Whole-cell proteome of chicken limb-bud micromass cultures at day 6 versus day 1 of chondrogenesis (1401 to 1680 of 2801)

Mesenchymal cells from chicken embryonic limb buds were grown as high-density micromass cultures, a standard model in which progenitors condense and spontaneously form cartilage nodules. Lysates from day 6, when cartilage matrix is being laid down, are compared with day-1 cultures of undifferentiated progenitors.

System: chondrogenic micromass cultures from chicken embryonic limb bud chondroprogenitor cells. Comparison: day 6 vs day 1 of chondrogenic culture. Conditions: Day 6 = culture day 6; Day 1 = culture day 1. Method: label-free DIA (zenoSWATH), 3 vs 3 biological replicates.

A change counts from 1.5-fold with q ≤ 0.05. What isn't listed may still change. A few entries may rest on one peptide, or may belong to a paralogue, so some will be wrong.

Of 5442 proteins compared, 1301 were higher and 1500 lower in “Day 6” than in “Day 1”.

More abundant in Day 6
Gene,Description,Fold change,Replicates agreeing
PLS3,Uncharacterized protein,2.1x,3/3
RCJMB04_2p21,Signal sequence receptor subunit alpha,2.1x,3/3
CHPF2,Hexosyltransferase,2.1x,3/3
FAM45A,UDENN domain-containing protein,2.1x,3/3
TSTA3,"GDP-4-keto-6-deoxy-D-mannose-3,5-epimerase-4-reductase",2.1x,3/3
THOP1,Peptidase_M3 domain-containing protein,2.1x,3/3
TPM1,Uncharacterized protein,2.1x,3/3
EFEMP1,Uncharacterized protein,2.1x,3/3
Q0MRC6,Porcupine C,2.1x,3/3
PDCD6,Uncharacterized protein,2.1x,3/3
ARPC3,Actin-related protein 2/3 complex subunit 3,2.1x,3/3
ERMP1,Peptidase_M28 domain-containing protein,2.1x,3/3
PHYH,Uncharacterized protein,2.1x,3/3
CFAP20,Cilia- and flagella-associated protein 20,2.1x,3/3
NUCB2,Uncharacterized protein,2.1x,3/3
SEC11C,Signal peptidase complex catalytic subunit SEC11,2.1x,3/3
ENO1,2-phospho-D-glycerate hydro-lyase,2.1x,3/3
RAB43,Uncharacterized protein,2.1x,3/3
EFHD2,Uncharacterized protein,2.1x,3/3
TEX264,Uncharacterized protein,2.1x,3/3
OPHN1,Uncharacterized protein,2.1x,3/3
AHCYL2,AdoHcyase_NAD domain-containing protein,2.1x,3/3
NADB-LER5,NADB-LER5,2.1x,3/3
SLC25A20,Uncharacterized protein,2x,3/3
TMEM167A,Protein kish-A,2x,3/3
TTC38L,Tetratricopeptide repeat protein 38,2x,3/3
PITHD1,PITH domain-containing protein,2x,3/3
IQGAP3,Uncharacterized protein,2x,3/3
PAOX,Amino_oxidase domain-containing protein,2x,3/3
SRPX2,Sushi repeat-containing protein SRPX2,2x,3/3
HSDL1,Hydroxysteroid dehydrogenase-like protein 1,2x,3/3
ACY1,N-acyl-L-amino-acid amidohydrolase,2x,3/3
RCJMB04_8a2,RDHE2 dehydrogenase,2x,3/3
CALR,Calreticulin,2x,3/3
BPNT1,Uncharacterized protein,2x,3/3
MANF,Uncharacterized protein,2x,3/3
ABHD10,AB hydrolase-1 domain-containing protein,2x,3/3
YWHAE,14-3-3 epsilon,2x,3/3
PDPR,Uncharacterized protein,2x,3/3
RCJMB04_19f23,Dolichyl-diphosphooligosaccharide--protein glycosyltransferase subunit KCP2,2x,3/3
PPP3CA,Serine/threonine-protein phosphatase,2x,3/3
DNPEP,Aspartyl aminopeptidase,2x,3/3
RFTN1,Raftlin,2x,3/3
TM9SF4,Transmembrane 9 superfamily member,2x,3/3
WDR54,WD_REPEATS_REGION domain-containing protein,2x,3/3
IQGAP2,Uncharacterized protein,2x,3/3
AGL,4-alpha-glucanotransferase,2x,3/3
RCJMB04_28i23,Stromal cell derived factor 2 like 1,2x,3/3
PANK4,4'-phosphopantetheine phosphatase,2x,3/3
ZNF384,Uncharacterized protein,2x,3/3
YIPF5,Uncharacterized protein,2x,3/3
PTER,Parathion hydrolase-related protein,2x,3/3
FUCA2,Alpha-L-fucosidase,2x,3/3
IARS2,Isoleucyl-tRNA synthetase,2x,3/3
CRYZ,PKS_ER domain-containing protein,2x,3/3
STT3A,Dolichyl-diphosphooligosaccharide--protein glycotransferase,2x,3/3
GPCPD1,Uncharacterized protein,2x,3/3
A0A3Q2UHC9,Uncharacterized protein,2x,3/3
VILL,Villin-1,2x,3/3
ABCG2,ATP-binding cassette sub-family G member 2,2x,3/3
FBXO44,Uncharacterized protein,2x,3/3
KCNAB2,K(+) channel subunit beta-2,2x,3/3
NUDT9,Nudix hydrolase domain-containing protein,2x,3/3
PARP4,,2x,3/3
DDOST,Dolichyl-diphosphooligosaccharide--protein glycosyltransferase 48 kDa subunit,2x,3/3
PGM2,Uncharacterized protein,2x,3/3
DNAJC3,DnaJ homolog subfamily C member 3,2x,3/3
ALDH9A1,Aldedh domain-containing protein,2x,3/3
RAB34,Uncharacterized protein,2x,3/3
TMEM43,Uncharacterized protein,2x,3/3
ARPC2,Arp2/3 complex 34 kDa subunit,2x,3/3
TKTL1,Transket_pyr domain-containing protein,2x,3/3
KIAA0196,WASH complex subunit 5,2x,3/3
TXNDC17,Thioredoxin domain-containing protein 17,2x,3/3
pfk,ATP-dependent 6-phosphofructokinase,2x,3/3
ADCY9,Adenylate cyclase type 9,2x,3/3
SLC25A1,Uncharacterized protein,2x,3/3
C8H1orf123,CXXC motif containing zinc binding protein,2x,3/3
TBC1D23,TBC1 domain family member 23,2x,3/3
NPNT,Uncharacterized protein,2x,3/3
ARPC5,Actin-related protein 2/3 complex subunit 5,2x,3/3
ECH1,Uncharacterized protein,2x,3/3
LMF2,Lipase maturation factor,2x,3/3
CAPN1,Calcium-activated neutral proteinase 1,2x,3/3
RAB7L1,Ras-related protein Rab,2x,3/3
GDI1,Rab GDP dissociation inhibitor,2x,3/3
OAT,Ornithine--oxo-acid aminotransferase,2x,3/3
B4GALT4,Uncharacterized protein,2x,3/3
HK1,Hexokinase,2x,3/3
PDIA5,Uncharacterized protein,2x,3/3
YKT6,Uncharacterized protein,2x,3/3
SIRT5,"NAD-dependent protein deacylase sirtuin-5, mitochondrial",2x,3/3
AAMDC,Uncharacterized protein,2x,3/3
RALY,RRM domain-containing protein,2x,3/3
DPH5,Diphthine methyl ester synthase,2x,3/3
GTF2A2,Transcription initiation factor IIA subunit 2,2x,3/3
TXNDC5,Uncharacterized protein,2x,3/3
IVNS1ABP,BTB domain-containing protein,1.9x,3/3
CPT2,Carn_acyltransf domain-containing protein,1.9x,3/3
PAM,Uncharacterized protein,1.9x,3/3
CTSZ,Cathepsin X,1.9x,3/3
MAP2K5,Protein kinase domain-containing protein,1.9x,3/3
COMT,Catechol O-methyltransferase,1.9x,3/3
PDIA6,Protein disulfide-isomerase A6,1.9x,3/3
A0A1D5PMZ2,TPR_REGION domain-containing protein,1.9x,3/3
DOLPP1,Dolichyldiphosphatase,1.9x,3/3
SYNGR1,Synaptogyrin,1.9x,3/3
COPG1,Coatomer subunit gamma,1.9x,3/3
FAM185A,DUF4097 domain-containing protein,1.9x,3/3
CBFB,Uncharacterized protein,1.9x,3/3
SLC38A7,Aa_trans domain-containing protein,1.9x,3/3
DERL3,Derlin,1.9x,3/3
CLPTM1L,Cleft lip and palate transmembrane protein 1-like protein,1.9x,3/3
BANF1,Uncharacterized protein,1.9x,3/3
REM1,Uncharacterized protein,1.9x,3/3
PLA2G4A,Phospholipase A2,1.9x,3/3
RRAS,Uncharacterized protein,1.9x,3/3
NMNAT1,Nicotinamide-nucleotide adenylyltransferase,1.9x,3/3
SEC24A,Uncharacterized protein,1.9x,3/3
ANXA7,Annexin,1.9x,3/3
LNPEP,Uncharacterized protein,1.9x,3/3
VDAC2,Voltage-dependent anion-selective channel protein 2,1.9x,3/3
PTS,6-pyruvoyl tetrahydrobiopterin synthase,1.9x,3/3
CRYM,Ketimine reductase mu-crystallin,1.9x,3/3
CCDC88B,Calponin-homology (CH) domain-containing protein,1.9x,3/3
PGPEP1,Pyroglutamyl-peptidase I,1.9x,3/3
ROCK2,Rho-associated protein kinase 2,1.9x,3/3
A0A3Q2UAZ7,LAM_G_DOMAIN domain-containing protein,1.9x,3/3
H9L332,Uncharacterized protein,1.9x,3/3
GPI,Glucose-6-phosphate isomerase,1.9x,3/3
PEBP1,Uncharacterized protein,1.9x,3/3
HK1,Hexokinase,1.9x,3/3
WDR24,GATOR complex protein WDR24,1.9x,3/3
C14H16orf62,VPS35 endosomal protein-sorting factor-like,1.9x,3/3
ITPR1,Uncharacterized protein,1.9x,3/3
ACBD3,Uncharacterized protein,1.9x,3/3
TGFB1I1,Paxillin,1.9x,3/3
PCYOX1,Prenylcys_lyase domain-containing protein,1.9x,3/3
PREP,Prolyl endopeptidase,1.9x,3/3
PDE6D,"Retinal rod rhodopsin-sensitive cGMP 3',5'-cyclic phosphodiesterase subunit delta",1.9x,3/3

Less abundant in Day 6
Gene,Protein,Fold change,Replicates agreeing
JUP,Junction plakoglobin,2.3x,3/3
CMSS1,Uncharacterized protein,2.3x,3/3
NOL11,Nucleolar protein 11,2.3x,3/3
DDX47,RNA helicase,2.3x,3/3
C14H7orf26,Uncharacterized protein,2.3x,3/3
PRKAR1A,cAMP-dependent protein kinase type I-alpha regulatory subunit,2.3x,3/3
SAP130,Histone deacetylase complex subunit SAP130,2.3x,3/3
MTHFD1,"C-1-tetrahydrofolate synthase, cytoplasmic",2.3x,3/3
SLC9A3R2,Na(+)/H(+) exchange regulatory cofactor NHE-RF,2.3x,3/3
SUCLG2,Succinate--CoA ligase,2.3x,3/3
RBM15B,Uncharacterized protein,2.3x,3/3
COMMD1,COMM domain-containing protein 1,2.3x,3/3
CLNS1A,Chloride conductance regulatory protein ICln,2.3x,3/3
D0VX26,Cytochrome c,2.3x,3/3
U2AF1,U2snRNP auxiliary factor small subunit,2.3x,3/3
ASPG,Asparaginase,2.3x,3/3
ARID5B,AT-rich interactive domain-containing protein 5B,2.3x,2/2
A0A3Q2U9R2,GST N-terminal domain-containing protein,2.3x,3/3
TUBB2A,Tubulin beta chain,2.3x,3/3
ECD,Uncharacterized protein,2.3x,3/3
LOC101751687,RanBP2-type domain-containing protein,2.3x,2/2
HMGCS1,3-hydroxy-3-methylglutaryl coenzyme A synthase,2.3x,3/3
HMGI-C,High mobility group protein I-C,2.3x,3/3
ADD1,Aldolase_II domain-containing protein,2.2x,3/3
LOC101750690,Tryptophanyl-tRNA synthetase,2.2x,3/3
NWD1,WD_REPEATS_REGION domain-containing protein,2.2x,2/2
C1H21ORF59,C21orf59 homolog,2.2x,2/2
HMGB2,High mobility group protein B2,2.2x,3/3
RRM2,Uncharacterized protein,2.2x,3/3
CRMP1A,Collapsin response mediator protein-1B,2.2x,3/3
NAPG,Uncharacterized protein,2.2x,3/3
RPL31,60S ribosomal protein L31,2.2x,3/3
G3BP1,Uncharacterized protein,2.2x,3/3
DENND6A,Protein DENND6A,2.2x,3/3
CRABP2,Cellular retinoic acid-binding protein 2,2.2x,3/3
MRPL9,"39S ribosomal protein L9, mitochondrial",2.2x,3/3
O42134,Calcium-activated neutral proteinase small subunit,2.2x,3/3
NUP107,Nuclear pore complex protein,2.2x,3/3
ORC2,Origin recognition complex subunit 2,2.2x,3/3
BAG3,Uncharacterized protein,2.2x,3/3
CEP170,FHA domain-containing protein,2.2x,3/3
DSCC1,Sister chromatid cohesion protein DCC1,2.2x,2/2
MITF,BHLH domain-containing protein,2.2x,3/3
SEPT12,Septin,2.2x,3/3
EBF1,IPT/TIG domain-containing protein,2.2x,3/3
EMG1,Uncharacterized protein,2.2x,3/3
RCJMB04_32e20,WD_REPEATS_REGION domain-containing protein,2.2x,3/3
KANSL3,Uncharacterized protein,2.2x,3/3
CBWD1,CobW C-terminal domain-containing protein,2.2x,3/3
KIF23,Kinesin-like protein,2.2x,3/3
A0A3Q3B0J0,Uncharacterized protein,2.2x,2/2
MAD1L1,Uncharacterized protein,2.2x,3/3
ETV6,Uncharacterized protein,2.2x,2/2
DCP1A,mRNA_decap_C domain-containing protein,2.2x,3/3
STXBP1,Syntaxin-binding protein 1,2.2x,3/3
CEBPZ,CBF domain-containing protein,2.2x,3/3
PES1,Pescadillo homolog,2.2x,3/3
PDGFRA,Platelet-derived growth factor receptor alpha,2.2x,3/3
YTHDF2,YTH domain-containing protein,2.2x,3/3
UCK1,Uridine-cytidine kinase,2.2x,3/3
R4GL80,Coenzyme A synthase,2.2x,3/3
RBMXL3,Uncharacterized protein,2.2x,3/3
MECOM,Uncharacterized protein,2.2x,3/3
CTNNA2,Alpha N-catenin,2.2x,3/3
PUM1,Pumilio homolog 1,2.2x,3/3
PALM2AKAP2,AKAP2_C domain-containing protein,2.2x,3/3
MPHOSPH10,U3 small nucleolar ribonucleoprotein protein MPP10,2.2x,3/3
NDUFV3,Complex I-9kD,2.2x,3/3
ASCC2,CUE domain-containing protein,2.2x,2/2
Q7LZ18,Fibronectin receptor alpha chain,2.2x,3/3
BDH1A,Uncharacterized protein,2.2x,3/3
TIMELESS,TIMELESS domain-containing protein,2.2x,3/3
GNL2,Nucleolar GTP-binding protein 2,2.2x,3/3
ATP5A1W,ATP synthase subunit alpha,2.2x,3/3
CLPX,ClpX-type ZB domain-containing protein,2.2x,3/3
SNF8,Vacuolar-sorting protein SNF8,2.2x,2/2
NOL6,Nucleolar protein 6,2.2x,3/3
ZFHX4,Zinc finger homeobox protein 4,2.2x,3/3
ZC3H13,C3H1-type domain-containing protein,2.2x,3/3
RFX2,RFX-type winged-helix domain-containing protein,2.2x,3/3
SEC61G,Protein transport protein Sec61 subunit gamma,2.2x,3/3
MTA2,Uncharacterized protein,2.2x,3/3
KLC1,Kinesin light chain,2.2x,3/3
A0A3Q2TXU7,Uncharacterized protein,2.2x,3/3
BCAR3,GCS light chain,2.2x,3/3
DHX40,RNA helicase,2.2x,3/3
TNRC6A,UBA domain-containing protein,2.2x,3/3
MARCKSL1,Uncharacterized protein,2.2x,3/3
ESF1,NUC153 domain-containing protein,2.2x,3/3
BCCIP,Protein BCCIP homolog,2.2x,3/3
MCUR1,Uncharacterized protein,2.2x,3/3
UBE2K,E2 ubiquitin-conjugating enzyme,2.2x,3/3
MTHFD2,Methenyltetrahydrofolate cyclohydrolase,2.1x,3/3
A0A3Q2UIZ8,Uncharacterized protein,2.1x,3/3
POLR2E,DNA-directed RNA polymerase II subunit E,2.1x,3/3
ATXN2L,LsmAD domain-containing protein,2.1x,3/3
MIA3,SH3 domain-containing protein,2.1x,3/3
RCJMB04_4k20,Brix domain-containing protein 2,2.1x,2/2
PSMC6,AAA domain-containing protein,2.1x,3/3
ASPH,Asp-B-Hydro_N domain-containing protein,2.1x,3/3
WBP2,GRAM domain-containing protein,2.1x,2/2
KIDINS220,ANK_REP_REGION domain-containing protein,2.1x,3/3
FAM134C,RETREG1-3/ARL6IP-like N-terminal reticulon-homology domain-containing protein,2.1x,3/3
ATAD3B,AAA domain-containing protein,2.1x,3/3
PHF14,Uncharacterized protein,2.1x,3/3
LOC100859276,RNA binding motif protein 4B,2.1x,3/3
MYBBP1A,Uncharacterized protein,2.1x,3/3
NT5C3A,5'-nucleotidase,2.1x,3/3
COG1,Conserved oligomeric Golgi complex subunit 1,2.1x,3/3
TES,Testin,2.1x,3/3
HPF1,Uncharacterized protein,2.1x,3/3
TGFBI,Transforming growth factor-beta-induced protein ig-h3,2.1x,3/3
RCJMB04_12d24,WD_REPEATS_REGION domain-containing protein,2.1x,3/3
SCAF11,RING-type domain-containing protein,2.1x,2/2
CEP131,Uncharacterized protein,2.1x,3/3
SAAL1,Uncharacterized protein,2.1x,3/3
UBE2D3,UBC core domain-containing protein,2.1x,3/3
ELAVL4,ELAV-like protein,2.1x,3/3
EMILIN2,Uncharacterized protein,2.1x,3/3
TNNT2,"Troponin T, cardiac muscle isoforms",2.1x,3/3
UNC45A,TPR_REGION domain-containing protein,2.1x,3/3
EXOSC3,Ribosomal RNA-processing protein 40,2.1x,3/3
NDC1,Nucleoporin NDC1,2.1x,3/3
RCJMB04_9c6,Replication factor C subunit 1,2.1x,2/2
MSH2,DNA mismatch repair protein,2.1x,3/3
PSMC1,26S proteasome regulatory subunit 4,2.1x,3/3
NXF1,Uncharacterized protein,2.1x,3/3
RCJMB04_27k21,Elongin-A,2.1x,3/3
PPP4R1,WRNPLPNID domain-containing protein,2.1x,3/3
SRSF3,RRM domain-containing protein,2.1x,3/3
ATP6V1D,V-type proton ATPase subunit D,2.1x,3/3
SPATS2,Uncharacterized protein,2.1x,3/3
SERPINI1,Neuroserpin,2.1x,3/3
TRIP4,ASCH domain-containing protein,2.1x,3/3
ARIH1,RBR-type E3 ubiquitin transferase,2.1x,3/3
TMSB4X,Thymosin beta,2.1x,3/3
DAB1,Disabled-1 late isoform,2.1x,2/2
LOC100857850,Uncharacterized protein,2.1x,3/3
LYAR,LIM zinc-binding domain-containing protein,2.1x,3/3
THOC5,THO complex subunit 5 homolog,2.1x,3/3